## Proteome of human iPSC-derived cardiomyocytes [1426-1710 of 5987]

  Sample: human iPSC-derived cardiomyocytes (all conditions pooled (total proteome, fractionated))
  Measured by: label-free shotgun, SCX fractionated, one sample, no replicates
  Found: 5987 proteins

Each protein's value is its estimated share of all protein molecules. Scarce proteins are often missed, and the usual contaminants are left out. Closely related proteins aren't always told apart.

  CCDC47 – PAT complex subunit CCDC47	89 ppm
  VARS1 – Valine--tRNA ligase	89 ppm
  ENDOG – Endonuclease G, mitochondrial	89 ppm
  MRPL53 – Large ribosomal subunit protein mL53	89 ppm
  EIF3B – Eukaryotic translation initiation factor 3 subunit B	89 ppm
  TMED1 – Transmembrane emp24 domain-containing protein 1	89 ppm
  TRIM54 – Tripartite motif-containing protein 54	88 ppm
  PGLS – 6-phosphogluconolactonase	88 ppm
  BAX – Apoptosis regulator BAX	88 ppm
  DR1 – Protein Dr1	88 ppm
  MRPL24 – Large ribosomal subunit protein uL24m	88 ppm
  PUF60 – Poly(U)-binding-splicing factor PUF60	88 ppm
  SMARCE1 – SWI/SNF-related matrix-associated actin-dependent regulator of chromatin subfamily E member 1	88 ppm
  MRRF – Ribosome-recycling factor, mitochondrial	88 ppm
  TRA2B – Transformer-2 protein homolog beta	88 ppm
  SPARC – SPARC	88 ppm
  HMGN1 – Non-histone chromosomal protein HMG-14	88 ppm
  HSD17B8 – (3R)-3-hydroxyacyl-CoA dehydrogenase	88 ppm
  SCARB2 – Lysosome membrane protein 2	87 ppm
  GPD2 – Glycerol-3-phosphate dehydrogenase, mitochondrial	87 ppm
  KPNA6/KPNA5 – Importin subunit alpha-7	87 ppm
  BACC1 – BPTF-associated chromatin complex component 1	87 ppm
  SH3GLB1 – Endophilin-B1	86 ppm
  ANK3 – Ankyrin-3	86 ppm
  MAT2A – S-adenosylmethionine synthase isoform type-2	86 ppm
  THRAP3 – Thyroid hormone receptor-associated protein 3	86 ppm
  KRT7 – Keratin, type II cytoskeletal 7	86 ppm
  TMX3 – Protein disulfide-isomerase TMX3	86 ppm
  DNAJC19 – Mitochondrial import inner membrane translocase subunit TIM14	86 ppm
  PLPBP – Pyridoxal phosphate homeostasis protein	86 ppm
  MACROD1 – ADP-ribose glycohydrolase MACROD1	86 ppm
  GET3 – ATPase GET3	85 ppm
  MRPL40 – Large ribosomal subunit protein mL40	85 ppm
  MTFR1L – Mitochondrial fission regulator 1-like	85 ppm
  ZNF207 – BUB3-interacting and GLEBS motif-containing protein ZNF207	85 ppm
  LGMN – Legumain	85 ppm
  RSL1D1 – Ribosomal L1 domain-containing protein 1	84 ppm
  NUDC – Nuclear migration protein nudC	84 ppm
  SARS2 – Serine--tRNA ligase, mitochondrial	84 ppm
  EHD4 – EH domain-containing protein 4	84 ppm
  MRPS26 – Small ribosomal subunit protein mS26	84 ppm
  MRPL39 – Large ribosomal subunit protein mL39	84 ppm
  KLC1 – Kinesin light chain 1	84 ppm
  AGL – Glycogen debranching enzyme	84 ppm
  ILVBL – 2-hydroxyacyl-CoA lyase 2	83 ppm
  ADK – Adenosine kinase	83 ppm
  ITGAV – Integrin alpha-V	83 ppm
  MRPL15 – Large ribosomal subunit protein uL15m	83 ppm
  DPYSL4 – Dihydropyrimidinase-related protein 4	83 ppm
  NUP93 – Nuclear pore complex protein Nup93	83 ppm
  DBNL – Drebrin-like protein	83 ppm
  TMCO1 – Calcium load-activated calcium channel	82 ppm
  NSF – Vesicle-fusing ATPase	82 ppm
  CBR4 – 3-oxoacyl-[acyl-carrier-protein] reductase	82 ppm
  LSM2 – U6 snRNA-associated Sm-like protein LSm2	82 ppm
  SCAMP3 – Secretory carrier-associated membrane protein 3	82 ppm
  TMX2 – Thioredoxin-related transmembrane protein 2	82 ppm
  ALDH18A1 – Delta-1-pyrroline-5-carboxylate synthase	82 ppm
  TRMT112 – Multifunctional methyltransferase subunit TRM112-like protein	82 ppm
  TMED4 – Transmembrane emp24 domain-containing protein 4	82 ppm
  ITGB1BP2 – Integrin beta-1-binding protein 2	81 ppm
  PFDN2 – Prefoldin subunit 2	81 ppm
  HEBP1 – Heme-binding protein 1	81 ppm
  APRT – Adenine phosphoribosyltransferase	81 ppm
  MRPL43 – Large ribosomal subunit protein mL43	81 ppm
  CHCHD4 – Mitochondrial intermembrane space import and assembly protein 40	81 ppm
  TSN – Translin	81 ppm
  ACSL3 – Fatty acid CoA ligase Acsl3	81 ppm
  AGPS – Alkyldihydroxyacetonephosphate synthase, peroxisomal	81 ppm
  HAGH – Hydroxyacylglutathione hydrolase, mitochondrial	80 ppm
  TIMM10 – Mitochondrial import inner membrane translocase subunit Tim10	80 ppm
  YAP1 – Transcriptional coactivator YAP1	80 ppm
  SEPHS1 – Selenide, water dikinase 1	80 ppm
  EIF3H – Eukaryotic translation initiation factor 3 subunit H	80 ppm
  PEA15 – Astrocytic phosphoprotein PEA-15	80 ppm
  SF3A2 – Splicing factor 3A subunit 2	80 ppm
  LUC7L3 – Luc7-like protein 3	80 ppm
  KARS1 – Lysine--tRNA ligase	80 ppm
  PPP3R1 – Calcineurin subunit B type 1	79 ppm
  TMX4 – Thioredoxin-related transmembrane protein 4	79 ppm
  RER1 – Protein RER1	79 ppm
  BOLA2 – BolA-like protein 2	79 ppm
  PLP2 – Proteolipid protein 2	79 ppm
  KRAS – GTPase KRas	79 ppm
  ILK – Scaffold protein ILK	79 ppm
  TJP1 – Tight junction protein 1	79 ppm
  FEN1 – Flap endonuclease 1	79 ppm
  VPS35 – Vacuolar protein sorting-associated protein 35	79 ppm
  SMIM20 – Small integral membrane protein 20	79 ppm
  CD36 – Platelet glycoprotein 4	79 ppm
  GARS1 – Glycine--tRNA ligase	79 ppm
  SNW1 – SNW domain-containing protein 1	79 ppm
  SKIC8 – Superkiller complex protein 8	78 ppm
  SMARCB1 – SWI/SNF-related matrix-associated actin-dependent regulator of chromatin subfamily B member 1	78 ppm
  MCM5 – DNA replication licensing factor MCM5	78 ppm
  TOM1 – Target of Myb1 membrane trafficking protein	78 ppm
  RAI14 – Ankycorbin	78 ppm
  SPCS3 – Signal peptidase complex subunit 3	78 ppm
  TICAM2/TMED7 – TIR domain-containing adapter molecule 2	78 ppm
  STING1 – Stimulator of interferon genes protein	77 ppm
  BZW2 – eIF5-mimic protein 1	77 ppm
  HIKESHI – Protein Hikeshi	77 ppm
  PRPF40A – Pre-mRNA-processing factor 40 homolog A	77 ppm
  GPX4 – Phospholipid hydroperoxide glutathione peroxidase GPX4	77 ppm
  RCC1 – Regulator of chromosome condensation	77 ppm
  OPA3 – Optic atrophy 3 protein	77 ppm
  TM9SF3 – Transmembrane 9 superfamily member 3	76 ppm
  UBQLN2 – Ubiquilin-2	76 ppm
  MARCHF5 – E3 ubiquitin-protein ligase MARCHF5	76 ppm
  GORASP2 – Golgi reassembly-stacking protein 2	76 ppm
  SRSF5 – Serine/arginine-rich splicing factor 5	76 ppm
  PSMD9 – 26S proteasome non-ATPase regulatory subunit 9	76 ppm
  DDAH1 – N(G),N(G)-dimethylarginine dimethylaminohydrolase 1	76 ppm
  ANXA7 – Annexin A7	75 ppm
  FAM136A – Protein FAM136A	75 ppm
  VPS52 – Vacuolar protein sorting-associated protein 52 homolog	75 ppm
  EIF4G1 – Eukaryotic translation initiation factor 4 gamma 1	75 ppm
  MRPS2 – Small ribosomal subunit protein uS2m	75 ppm
  WDR18 – WD repeat-containing protein 18	75 ppm
  CARHSP1 – Calcium-regulated heat-stable protein 1	75 ppm
  SEPTIN6 – Septin-6	75 ppm
  CIAPIN1 – Anamorsin	75 ppm
  CSRP2 – Cysteine and glycine-rich protein 2	75 ppm
  FOXRED1 – FAD-dependent oxidoreductase domain-containing protein 1	75 ppm
  AP2M1 – AP-2 complex subunit mu	75 ppm
  SCFD1 – Sec1 family domain-containing protein 1	74 ppm
  PURA – Transcriptional activator protein Pur-alpha	74 ppm
  SELENOH – Selenoprotein H	74 ppm
  RBX1 – E3 ubiquitin-protein ligase RBX1	74 ppm
  UBE2M – NEDD8-conjugating enzyme Ubc12	74 ppm
  ARHGAP12 – Rho GTPase-activating protein 12	74 ppm
  SEC62 – Translocation protein SEC62	74 ppm
  MFN2 – Mitofusin-2	74 ppm
  CAP1 – Adenylyl cyclase-associated protein 1	74 ppm
  PACSIN2 – Protein kinase C and casein kinase substrate in neurons protein 2	74 ppm
  COMTD1 – Catechol O-methyltransferase domain-containing protein 1	74 ppm
  STK39 – STE20/SPS1-related proline-alanine-rich protein kinase	74 ppm
  CNP – 2',3'-cyclic-nucleotide 3'-phosphodiesterase	74 ppm
  TAX1BP3 – Tax1-binding protein 3	74 ppm
  MRPS28 – Small ribosomal subunit protein bS1m	74 ppm
  MRPS17 – Small ribosomal subunit protein uS17m	74 ppm
  PYROXD2 – Pyridine nucleotide-disulfide oxidoreductase domain-containing protein 2	74 ppm
  RHOC – Rho-related GTP-binding protein RhoC	73 ppm
  RPA1 – Replication protein A 70 kDa DNA-binding subunit	73 ppm
  PPM1G – Protein phosphatase 1G	73 ppm
  TIMM23/TIMM23B – Mitochondrial import inner membrane translocase subunit Tim23	73 ppm
  VTA1 – Vacuolar protein sorting-associated protein VTA1 homolog	73 ppm
  MTARC2 – Mitochondrial amidoxime reducing component 2	73 ppm
  TGFBI – Transforming growth factor-beta-induced protein ig-h3	73 ppm
  DTYMK – Thymidylate kinase	73 ppm
  TRA2A – Transformer-2 protein homolog alpha	73 ppm
  GLRX – Glutaredoxin-1	73 ppm
  SUGT1 – Protein SGT1 homolog	73 ppm
  NUBPL – Iron-sulfur cluster transfer protein NUBPL	73 ppm
  INA – Alpha-internexin	73 ppm
  LRRFIP1 – Leucine-rich repeat flightless-interacting protein 1	73 ppm
  MECP2 – Methyl-CpG-binding protein 2	73 ppm
  MSRA – Mitochondrial peptide methionine sulfoxide reductase	72 ppm
  GMFB – Glia maturation factor beta	72 ppm
  FHL1 – Four and a half LIM domains protein 1	72 ppm
  ACTN4	72 ppm
  STX12 – Syntaxin-12	72 ppm
  DHCR7 – 7-dehydrocholesterol reductase	72 ppm
  ESYT1 – Extended synaptotagmin-1	72 ppm
  MCTS1 – Malignant T-cell-amplified sequence 1	72 ppm
  MYCBP – c-Myc-binding protein	72 ppm
  GOSR2 – Golgi SNAP receptor complex member 2	72 ppm
  GATM – Glycine amidinotransferase, mitochondrial	72 ppm
  NMT1 – Glycylpeptide N-tetradecanoyltransferase 1	71 ppm
  MRPL17 – Large ribosomal subunit protein bL17m	71 ppm
  FKBP8 – Peptidyl-prolyl cis-trans isomerase FKBP8	71 ppm
  KIF5C – Kinesin heavy chain isoform 5C	71 ppm
  SUN1 – SUN domain-containing protein 1	71 ppm
  PLEKHA7 – Pleckstrin homology domain-containing family A member 7	71 ppm
  LSS – Lanosterol synthase	71 ppm
  MRPL55 – Large ribosomal subunit protein mL55	70 ppm
  SRSF6 – Serine/arginine-rich splicing factor 6	70 ppm
  DHTKD1 – 2-oxoadipate dehydrogenase complex component E1	70 ppm
  HDHD3 – Haloacid dehalogenase-like hydrolase domain-containing protein 3	70 ppm
  MCM6 – DNA replication licensing factor MCM6	70 ppm
  CTSZ – Cathepsin Z	70 ppm
  COMMD3 – COMM domain-containing protein 3	70 ppm
  DNAJB6 – DnaJ homolog subfamily B member 6	70 ppm
  TUBB4A – Tubulin beta-4A chain	69 ppm
  CHMP5 – Charged multivesicular body protein 5	69 ppm
  PAFAH1B1 – Platelet-activating factor acetylhydrolase IB subunit beta	69 ppm
  NACA – Nascent polypeptide-associated complex subunit alpha, muscle-specific form	69 ppm
  ADSL – Adenylosuccinate lyase	69 ppm
  MRPL51 – Large ribosomal subunit protein mL51	69 ppm
  EMC1 – ER membrane protein complex subunit 1	69 ppm
  HSPH1 – Heat shock protein 105 kDa	69 ppm
  PIGS – GPI-anchor transamidase component PIGS	69 ppm
  MAP2K1 – Dual specificity mitogen-activated protein kinase kinase 1	69 ppm
  EIF4B – Eukaryotic translation initiation factor 4B	69 ppm
  HACD3 – Very-long-chain (3R)-3-hydroxyacyl-CoA dehydratase 3	69 ppm
  B2M – Beta-2-microglobulin	69 ppm
  CNPY2 – Protein canopy homolog 2	69 ppm
  CRKL – Crk-like protein	69 ppm
  VPS25 – Vacuolar protein-sorting-associated protein 25	68 ppm
  PPT1 – Palmitoyl-protein thioesterase 1	68 ppm
  MRPL38 – Large ribosomal subunit protein mL38	68 ppm
  TXNRD2 – Thioredoxin reductase 2, mitochondrial	68 ppm
  PPP1CA – Serine/threonine-protein phosphatase PP1-alpha catalytic subunit	68 ppm
  PAIP1 – Polyadenylate-binding protein-interacting protein 1	68 ppm
  AKAP12 – A-kinase anchor protein 12	68 ppm
  OXSR1 – Serine/threonine-protein kinase OSR1	68 ppm
  PDXK – Pyridoxal kinase	68 ppm
  NID2 – Nidogen-2	68 ppm
  VCAM1 – Vascular cell adhesion protein 1	68 ppm
  COPS3 – COP9 signalosome complex subunit 3	68 ppm
  TP53BP1 – TP53-binding protein 1	68 ppm
  NAGK – N-acetyl-D-glucosamine kinase	68 ppm
  CPOX – Oxygen-dependent coproporphyrinogen-III oxidase, mitochondrial	68 ppm
  CSNK2A2 – Casein kinase II subunit alpha'	68 ppm
  ABCE1 – ATP-binding cassette sub-family E member 1	67 ppm
  SRSF11 – Serine/arginine-rich splicing factor 11	67 ppm
  MRPL2 – Large ribosomal subunit protein uL2m	67 ppm
  PBX1 – Pre-B-cell leukemia transcription factor 1	67 ppm
  CENPV – Centromere protein V	67 ppm
  HDGFL2 – Hepatoma-derived growth factor-related protein 2	67 ppm
  MEIS2 – Homeobox protein Meis2	67 ppm
  NIPAL4 – NIPA like domain containing 4	67 ppm
  MRPL30 – Large ribosomal subunit protein uL30m	66 ppm
  FGFR2 – Fibroblast growth factor receptor 2	66 ppm
  TPR – Nucleoprotein TPR	66 ppm
  ATPAF1 – ATP synthase mitochondrial F1 complex assembly factor 1	66 ppm
  PFDN4 – Prefoldin subunit 4	66 ppm
  GAA – Lysosomal alpha-glucosidase	66 ppm
  XPNPEP3 – Xaa-Pro aminopeptidase 3	66 ppm
  POR – NADPH--cytochrome P450 reductase	66 ppm
  SPCS2 – Signal peptidase complex subunit 2	66 ppm
  CASQ2 – Calsequestrin-2	66 ppm
  COPB2 – Coatomer subunit beta'	66 ppm
  LAMP2 – Lysosome-associated membrane glycoprotein 2	65 ppm
  NOP10 – H/ACA ribonucleoprotein complex subunit 3	65 ppm
  STAT3 – Signal transducer and activator of transcription 3	65 ppm
  RANGAP1 – Ran GTPase-activating protein 1	65 ppm
  MYEF2 – Myelin expression factor 2	65 ppm
  RAB8A – Ras-related protein Rab-8A	65 ppm
  RPRD1B – Regulation of nuclear pre-mRNA domain-containing protein 1B	65 ppm
  CDS2 – Phosphatidate cytidylyltransferase 2	64 ppm
  UGDH – UDP-glucose 6-dehydrogenase	64 ppm
  PRAF2 – PRA1 family protein 2	64 ppm
  DDX18 – ATP-dependent RNA helicase DDX18	64 ppm
  FABP1 – Fatty acid-binding protein, liver	64 ppm
  STT3A – Dolichyl-diphosphooligosaccharide--protein glycosyltransferase subunit STT3A	64 ppm
  PNN – Pinin	64 ppm
  ARMC1 – Armadillo repeat-containing protein 1	64 ppm
  SDHAF2 – Succinate dehydrogenase assembly factor 2, mitochondrial	64 ppm
  MRPL1 – Large ribosomal subunit protein uL1m	64 ppm
  PDK2 – [Pyruvate dehydrogenase (acetyl-transferring)] kinase isozyme 2, mitochondrial	63 ppm
  ATP6V1B2 – V-type proton ATPase subunit B, brain isoform	63 ppm
  MOGS – Mannosyl-oligosaccharide glucosidase	63 ppm
  BRK1 – Protein BRICK1	63 ppm
  CCDC65 – Dynein regulatory complex subunit 2	63 ppm
  PCBD2 – Pterin-4-alpha-carbinolamine dehydratase 2	63 ppm
  PLEKHA5 – Pleckstrin homology domain-containing family A member 5	63 ppm
  SNRPB/SNRPN – Small nuclear ribonucleoprotein-associated proteins B and B'	63 ppm
  EP400 – E1A-binding protein p400	63 ppm
  DNAJA3 – DnaJ homolog subfamily A member 3, mitochondrial	63 ppm
  MRPL58 – Large ribosomal subunit protein mL62	63 ppm
  RBM25 – RNA-binding protein 25	62 ppm
  NT5C – 5'(3')-deoxyribonucleotidase, cytosolic type	62 ppm
  RNMT – mRNA cap guanine-N(7) methyltransferase	62 ppm
  APLP2 – Amyloid beta precursor like protein 2	62 ppm
  PFN2 – Profilin-2	62 ppm
  RHOT1 – Mitochondrial Rho GTPase 1	62 ppm
  MSRB3 – Methionine-R-sulfoxide reductase B3	62 ppm
  STRN3 – Striatin-3	62 ppm
  COMT – Catechol O-methyltransferase	62 ppm
  UCHL3 – Ubiquitin carboxyl-terminal hydrolase isozyme L3	62 ppm
  ZNF326 – DBIRD complex subunit ZNF326	61 ppm
  RAB1B/RAB1C – Ras-related protein Rab-1B	61 ppm
  UFD1 – Ubiquitin recognition factor in ER-associated degradation protein 1	61 ppm
  PPP1R7 – Protein phosphatase 1 regulatory subunit 7	61 ppm
  FITM2 – Acyl-coenzyme A diphosphatase FITM2	61 ppm
  NCBP1 – Nuclear cap-binding protein subunit 1	61 ppm
  RPL35A – Large ribosomal subunit protein eL33	61 ppm
  GPS1 – COP9 signalosome complex subunit 1	61 ppm
  MRPS18A – Large ribosomal subunit protein mL66	61 ppm
  PPIH – Peptidyl-prolyl cis-trans isomerase H	61 ppm
  PRMT5 – Protein arginine N-methyltransferase 5	61 ppm
  NUDCD2 – NudC domain-containing protein 2	61 ppm
  ATXN10 – Ataxin-10	61 ppm
  GCA – Grancalcin	61 ppm